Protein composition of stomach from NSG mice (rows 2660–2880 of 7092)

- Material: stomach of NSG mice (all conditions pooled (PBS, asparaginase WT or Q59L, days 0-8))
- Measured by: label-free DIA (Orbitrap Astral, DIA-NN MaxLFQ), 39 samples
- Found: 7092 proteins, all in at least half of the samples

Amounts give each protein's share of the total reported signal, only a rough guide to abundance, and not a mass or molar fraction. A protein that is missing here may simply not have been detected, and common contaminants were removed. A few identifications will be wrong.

- Mcm5 DNA replication licensing factor MCM5 — 46 ppm
- Magt1 Dolichyl-diphosphooligosaccharide--protein glycosyltransferase subunit MAGT1 — 46 ppm, found in 38 of 39
- Nme3 Nucleoside diphosphate kinase 3 — 46 ppm
- H2-K1 H-2 class I histocompatibility antigen, K-B alpha chain — 46 ppm, found in 38 of 39
- Tyw1 S-adenosyl-L-methionine-dependent tRNA 4-demethylwyosine synthase TYW1 — 46 ppm, found in 38 of 39
- Lgalsl Galectin-related protein — 45 ppm, found in 38 of 39
- Agfg1 Arf-GAP domain and FG repeat-containing protein 1 — 45 ppm
- Fyn Tyrosine-protein kinase Fyn — 45 ppm, found in 37 of 39
- Snrpb2 U2 small nuclear ribonucleoprotein B'' — 45 ppm
- Srrm2 Serine/arginine repetitive matrix protein 2 — 45 ppm
- Slc67a1 Solute carrier family 22 member 18 — 45 ppm, found in 37 of 39
- Rtn4ip1 NAD(P)H oxidoreductase RTN4IP1, mitochondrial — 45 ppm
- Nudt19 Acyl-coenzyme A diphosphatase NUDT19 — 45 ppm
- Pigk GPI-anchor transamidase — 45 ppm
- Ubtf Nucleolar transcription factor 1 — 45 ppm
- Hspa13 Heat shock 70 kDa protein 13 — 45 ppm
- Yap1 Transcriptional coactivator YAP1 — 45 ppm
- Ero1b ERO1-like protein beta — 45 ppm, found in 35 of 39
- Mcm6 DNA replication licensing factor MCM6 — 45 ppm
- Gucy1b1 Guanylate cyclase soluble subunit beta-1 — 45 ppm
- Arhgap35 Rho GTPase-activating protein 35 — 45 ppm
- Mmgt1 ER membrane protein complex subunit 5 — 45 ppm, found in 38 of 39
- Gys1 Glycogen [starch] synthase, muscle — 45 ppm
- Dst Dystonin — 45 ppm
- Tsc22d1 TSC22 domain family protein 1 — 45 ppm
- Pklr Pyruvate kinase PKLR — 45 ppm, found in 36 of 39
- Gbf1 Golgi-specific brefeldin A-resistance guanine nucleotide exchange factor 1 — 45 ppm
- Tuft1 Tuftelin — 45 ppm, found in 35 of 39
- Supt5h Transcription elongation factor SPT5 — 45 ppm
- Prrc2a Protein PRRC2A — 45 ppm
- Ccdc6 Coiled-coil domain-containing protein 6 — 45 ppm
- Abcb10 ATP-binding cassette sub-family B member 10, mitochondrial — 45 ppm
- Plekha6 Pleckstrin homology domain-containing family A member 6 — 45 ppm
- Kcnma1 Calcium-activated potassium channel subunit alpha-1 — 45 ppm
- Aspa Aspartoacylase — 45 ppm, found in 38 of 39
- Fam20b Glycosaminoglycan xylosylkinase — 45 ppm
- Memo1 Protein MEMO1 — 45 ppm
- Mov10 Putative helicase MOV-10 — 45 ppm, found in 38 of 39
- Nat2 Arylamine N-acetyltransferase 2 — 45 ppm, found in 38 of 39
- Stx18 Syntaxin-18 — 45 ppm, found in 37 of 39
- Eef1e1 Eukaryotic translation elongation factor 1 epsilon-1 — 44 ppm
- Acat3 Acetyl-Coenzyme A acetyltransferase 3 — 44 ppm
- Fcho2 F-BAR domain only protein 2 — 44 ppm
- Rabggta Geranylgeranyl transferase type-2 subunit alpha — 44 ppm
- Irgm1 Immunity-related GTPase family M protein 1 — 44 ppm
- Rbbp4 Histone-binding protein RBBP4 — 44 ppm
- Irf2bp2 Interferon regulatory factor 2-binding protein 2 — 44 ppm
- Srsf9 Serine/arginine-rich splicing factor 9 — 44 ppm, found in 38 of 39
- Guk1 Guanylate kinase — 44 ppm
- Thtpa Thiamine-triphosphatase — 44 ppm, found in 37 of 39
- Acsl3 Fatty acid CoA ligase Acsl3 — 44 ppm
- Pnkp Bifunctional polynucleotide phosphatase/kinase — 44 ppm
- Cant1 Soluble calcium-activated nucleotidase 1 — 44 ppm
- Numb Protein numb homolog — 44 ppm, found in 38 of 39
- Myh10 Myosin-10 — 44 ppm
- Dennd10 DENN domain-containing protein 10 — 44 ppm
- Colgalt1 Procollagen galactosyltransferase 1 — 44 ppm
- Rp2 Protein XRP2 — 44 ppm
- Gpa33 Cell surface A33 antigen — 44 ppm, found in 26 of 39
- Rhpn2 Rhophilin-2 — 44 ppm, found in 37 of 39
- Sec24b SEC24 homolog B, COPII coat complex component — 44 ppm
- Gripap1 GRIP1-associated protein 1 — 44 ppm
- Xpo4 Exportin-4 — 44 ppm
- Slc27a1 Long-chain fatty acid transport protein 1 — 44 ppm
- Tor1aip1 Torsin-1A-interacting protein 1 — 44 ppm
- Acss2 Acetyl-coenzyme A synthetase, cytoplasmic — 44 ppm
- Nenf Neudesin — 44 ppm
- Scg2 Secretogranin-2 — 44 ppm
- Nlrx1 NLR family member X1 — 44 ppm
- Hnrnpul1 Heterogeneous nuclear ribonucleoprotein U-like protein 1 — 44 ppm
- Dnajc13 DnaJ heat shock protein family (Hsp40) member C13 — 44 ppm
- Anxa13 Annexin A13 — 44 ppm, found in 36 of 39
- Arap1 Arf-GAP with Rho-GAP domain, ANK repeat and PH domain-containing protein 1 — 44 ppm
- Sparcl1 SPARC-like protein 1 — 44 ppm
- Tfrc Transferrin receptor protein 1 — 44 ppm
- Slc35a2 UDP-galactose translocator — 44 ppm, found in 28 of 39
- Gaa Lysosomal alpha-glucosidase — 44 ppm
- Ap2s1 AP-2 complex subunit sigma — 44 ppm
- Pcdh1 Protocadherin 1 — 44 ppm
- Myo5c Unconventional myosin-Va — 44 ppm, found in 37 of 39
- Psme2 Proteasome activator complex subunit 2 — 44 ppm
- Ccdc127 Coiled-coil domain-containing protein 127 — 44 ppm
- Tmem87a Transmembrane protein 87A — 44 ppm
- Arhgap17 Rho GTPase-activating protein 17 — 44 ppm
- Pdpr Pyruvate dehydrogenase phosphatase regulatory subunit, mitochondrial — 44 ppm
- Rims1 Regulating synaptic membrane exocytosis protein 1 — 44 ppm
- Irag1 Inositol 1,4,5-triphosphate receptor associated 1 — 44 ppm
- Isg15 Ubiquitin-like protein ISG15 — 44 ppm
- Rab3gap2 Rab3 GTPase-activating protein non-catalytic subunit — 44 ppm
- Enpp1 Ectonucleotide pyrophosphatase/phosphodiesterase family member 1 — 43 ppm
- Adipoq Adiponectin — 43 ppm, found in 37 of 39
- Rbm10 RNA-binding protein 10 — 43 ppm
- Tnpo2 Transportin-2 — 43 ppm
- Sh2d4a SH2 domain-containing protein 4A — 43 ppm
- Ndufa2 NADH dehydrogenase [ubiquinone] 1 alpha subcomplex subunit 2 — 43 ppm, found in 36 of 39
- Tmem65 Transmembrane protein 65 — 43 ppm
- Rai14 Ankycorbin — 43 ppm
- Cdk11b Cyclin-dependent kinase 11B — 43 ppm, found in 38 of 39
- Ufsp2 Ufm1-specific protease 2 — 43 ppm
- Il36b Interleukin-36 beta — 43 ppm, found in 33 of 39
- Tmx3 Protein disulfide-isomerase TMX3 — 43 ppm
- Mtrex Exosome RNA helicase MTR4 — 43 ppm
- Uqcc1 Ubiquinol-cytochrome c reductase complex assembly factor 1 — 43 ppm, found in 38 of 39
- Hmgn5 High mobility group nucleosome-binding domain-containing protein 5 — 43 ppm
- Polr2b DNA-directed RNA polymerase II subunit RPB2 — 43 ppm
- Rnmt mRNA cap guanine-N(7) methyltransferase — 43 ppm
- Babam1 BRISC and BRCA1-A complex member 1 — 43 ppm
- Ppp3r1 Calcineurin subunit B type 1 — 43 ppm, found in 38 of 39
- Scgn Secretagogin — 43 ppm, found in 36 of 39
- Nudt4 Diphosphoinositol polyphosphate phosphohydrolase 2 — 43 ppm
- Csnk2b Casein kinase II subunit beta — 43 ppm
- Cpsf7 Cleavage and polyadenylation specificity factor subunit 7 — 43 ppm
- Aspscr1 Tether containing UBX domain for GLUT4 — 43 ppm
- Hdac6 Protein deacetylase HDAC6 — 43 ppm
- Syngr1 Synaptogyrin-1 — 43 ppm
- Smc3 Structural maintenance of chromosomes protein 3 — 43 ppm
- Psme4 Proteasome activator complex subunit 4 — 43 ppm
- Tom1 Target of Myb1 membrane trafficking protein — 43 ppm
- Plekha7 Pleckstrin homology domain-containing family A member 7 — 43 ppm
- Mrpl46 Large ribosomal subunit protein mL46 — 43 ppm
- Adprh ADP-ribosylhydrolase ARH1 — 43 ppm
- Hacd2 Very-long-chain (3R)-3-hydroxyacyl-CoA dehydratase 2 — 43 ppm
- Osbpl11 Oxysterol-binding protein-related protein 11 — 43 ppm
- Cma1 Chymase — 43 ppm
- Dock9 Dedicator of cytokinesis protein 9 — 43 ppm
- Vps28 Vacuolar protein sorting-associated protein 28 homolog — 43 ppm
- Zdhhc13 Palmitoyltransferase ZDHHC13 — 43 ppm, found in 38 of 39
- Mrps23 Small ribosomal subunit protein mS23 — 43 ppm
- Cpq Carboxypeptidase Q — 43 ppm
- Mfn2 Mitofusin-2 — 43 ppm
- Naa10 N-alpha-acetyltransferase 10 — 43 ppm
- Fyco1 FYVE and coiled-coil domain-containing protein 1 — 43 ppm
- Ndrg1 Protein NDRG1 — 43 ppm
- Dnajb2 DnaJ homolog subfamily B member 2 — 43 ppm
- Lrch1 Leucine-rich repeat and calponin homology domain-containing protein 1 — 43 ppm
- Mrps28 Small ribosomal subunit protein bS1m — 43 ppm
- Slc16a7 Monocarboxylate transporter 2 — 43 ppm, found in 36 of 39
- Nek9 Serine/threonine-protein kinase Nek9 — 43 ppm
- Vti1b Vesicle transport through interaction with t-SNAREs homolog 1B — 43 ppm
- Ciapin1 Anamorsin — 43 ppm
- Thumpd1 THUMP domain-containing protein 1 — 43 ppm
- Cog4 Conserved oligomeric Golgi complex subunit 4 — 43 ppm
- Fam83h Protein FAM83H — 43 ppm
- Hint3 Adenosine 5'-monophosphoramidase HINT3 — 42 ppm
- Dhdh Trans-1,2-dihydrobenzene-1,2-diol dehydrogenase — 42 ppm
- Esrp1 Epithelial splicing regulatory protein 1 — 42 ppm
- Ppp5c Serine/threonine-protein phosphatase 5 — 42 ppm
- Bag5 BAG family molecular chaperone regulator 5 — 42 ppm
- Gnpnat1 Glucosamine 6-phosphate N-acetyltransferase — 42 ppm
- Gtpbp4 GTP-binding protein 4 — 42 ppm
- Esrp2 Epithelial splicing regulatory protein 2 — 42 ppm
- Nolc1 Nucleolar and coiled-body phosphoprotein 1 — 42 ppm
- Cgnl1 Cingulin-like protein 1 — 42 ppm
- Tmem214 Transmembrane protein 214 — 42 ppm
- Pik3cb Phosphatidylinositol 4,5-bisphosphate 3-kinase catalytic subunit beta isoform — 42 ppm, found in 36 of 39
- Mapt Microtubule-associated protein tau — 42 ppm
- Map2k6 Dual specificity mitogen-activated protein kinase kinase 6 — 42 ppm, found in 38 of 39
- Ormdl1 ORM1-like protein 1 — 42 ppm, found in 35 of 39
- Ripk1 Receptor-interacting serine/threonine-protein kinase 1 — 42 ppm
- Spag9 C-Jun-amino-terminal kinase-interacting protein 4 — 42 ppm
- Abat 4-aminobutyrate aminotransferase, mitochondrial — 42 ppm
- Pds5b Sister chromatid cohesion protein PDS5 homolog B — 42 ppm
- Cyp4f39 Cytochrome P450, family 4, subfamily f, polypeptide 39 — 42 ppm, found in 31 of 39
- Dock7 Dedicator of cytokinesis protein 7 — 42 ppm
- Sun2 SUN domain-containing protein 2 — 42 ppm
- Polr2h DNA-directed RNA polymerases I, II, and III subunit RPABC3 — 42 ppm
- Hectd3 E3 ubiquitin-protein ligase HECTD3 — 42 ppm
- Erbin Erbin — 42 ppm
- Bud31 Protein BUD31 homolog — 42 ppm
- Nat10 RNA cytidine acetyltransferase — 42 ppm
- Rbpms2 RNA-binding protein with multiple splicing 2 — 42 ppm
- Hccs Holocytochrome c-type synthase — 42 ppm, found in 38 of 39
- Trip11 Thyroid hormone receptor interactor 11 — 42 ppm
- Slc27a4 Long-chain fatty acid transport protein 4 — 42 ppm
- Nbas Neuroblastoma amplified sequence — 42 ppm
- Lactb Serine beta-lactamase-like protein LACTB, mitochondrial — 42 ppm
- Zfyve19 Abscission/NoCut checkpoint regulator — 42 ppm, found in 37 of 39
- Flot1 Flotillin-1 — 42 ppm
- Atp8b1 Phospholipid-transporting ATPase IC — 42 ppm, found in 36 of 39
- Dnmt1 DNA (cytosine-5)-methyltransferase 1 — 42 ppm
- Hspa14 Heat shock 70 kDa protein 14 — 42 ppm
- Ik Protein Red — 42 ppm
- Rpia Ribose-5-phosphate isomerase — 42 ppm
- Selenom Selenoprotein M — 42 ppm, found in 38 of 39
- Syne1 Nesprin-1 — 42 ppm
- Ifitm3 Interferon-induced transmembrane protein 3 — 42 ppm, found in 38 of 39
- Cox15 Heme A synthase COX15 — 41 ppm
- Sarg Specifically androgen-regulated gene protein — 41 ppm
- H2-T3 H-2 class I histocompatibility antigen, TLA(B) alpha chain — 41 ppm
- Snx7 Sorting nexin-7 — 41 ppm
- Gde1 Glycerophosphodiester phosphodiesterase 1 — 41 ppm, found in 38 of 39
- Rabep2 Rab GTPase-binding effector protein 2 — 41 ppm
- Brix1 Ribosome biogenesis protein BRX1 homolog — 41 ppm, found in 38 of 39
- Asrgl1 Isoaspartyl peptidase/L-asparaginase — 41 ppm
- Tcerg1 Transcription elongation regulator 1 — 41 ppm
- Arhgef16 Rho guanine nucleotide exchange factor 16 — 41 ppm
- Mrps15 Small ribosomal subunit protein uS15m — 41 ppm
- Ggh Gamma-glutamyl hydrolase — 41 ppm
- Stap2 Signal-transducing adaptor protein 2 — 41 ppm, found in 38 of 39
- Trmt10c tRNA methyltransferase 10 homolog C — 41 ppm, found in 37 of 39
- Ptpn1 Tyrosine-protein phosphatase non-receptor type 1 — 41 ppm
- Islr Immunoglobulin superfamily containing leucine-rich repeat protein — 41 ppm
- Dhx29 ATP-dependent RNA helicase DHX29 — 41 ppm
- Coq5 2-methoxy-6-polyprenyl-1,4-benzoquinol methylase, mitochondrial — 41 ppm
- Stk38 Serine/threonine-protein kinase 38 — 41 ppm
- Ppig Peptidyl-prolyl cis-trans isomerase G — 41 ppm, found in 38 of 39
- Sec24a Protein transport protein Sec24A — 41 ppm
- Ppp6r3 Serine/threonine-protein phosphatase 6 regulatory subunit 3 — 41 ppm
- Ndufaf6 NADH dehydrogenase (ubiquinone) complex I, assembly factor 6 — 41 ppm
- Prpf31 U4/U6 small nuclear ribonucleoprotein Prp31 — 41 ppm
- Ppm1f Protein phosphatase 1F — 41 ppm
- P4htm Transmembrane prolyl 4-hydroxylase — 41 ppm, found in 30 of 39
- Lgals3bp Galectin-3-binding protein — 41 ppm, found in 38 of 39
- Fam114a1 Protein Noxp20 — 41 ppm
- Gk Glycerol kinase — 41 ppm
- Ate1 Arginyl-tRNA--protein transferase 1 — 41 ppm
- Srsf5 Serine/arginine-rich splicing factor 5 — 41 ppm
- Nemf Ribosome quality control complex subunit NEMF — 41 ppm
- Trappc4 Trafficking protein particle complex subunit 4 — 41 ppm, found in 36 of 39
- Lmf1 Lipase maturation factor 1 — 41 ppm
- Fam114a2 Protein FAM114A2 — 41 ppm